## IDE (Insulin degrading enzyme), Canis lupus

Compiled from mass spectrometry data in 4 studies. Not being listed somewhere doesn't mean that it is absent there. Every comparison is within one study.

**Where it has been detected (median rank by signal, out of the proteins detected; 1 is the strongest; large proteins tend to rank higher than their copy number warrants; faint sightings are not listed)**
* SI-6 cells (Canis lupus familiaris with Influenza A virus)  no. 860 of 1300 (1 study)
* endothelial colony-forming cells  no. 2000 of 7200 (1 study)
* MDCK cells (Canis lupus familiaris with Influenza A virus)  no. 940 of 1300 (1 study)

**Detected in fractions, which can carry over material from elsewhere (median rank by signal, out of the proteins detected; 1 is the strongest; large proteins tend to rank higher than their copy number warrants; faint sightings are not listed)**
* proximal colon, mucus  no. 710 of 3200 (1 study)
* jejunum, mucus  no. 820 of 3500 (1 study)
* duodenum, mucus  no. 870 of 3300 (1 study)

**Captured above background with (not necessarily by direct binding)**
* Pals1-APEX2-EGFP with H2O2 (0 min) vs no-peroxide control, in streptavidin pull-downs of APEX2 proximity-labelled proteins from MDCK-II cells: quantified only in Pals1 0 min (n=3)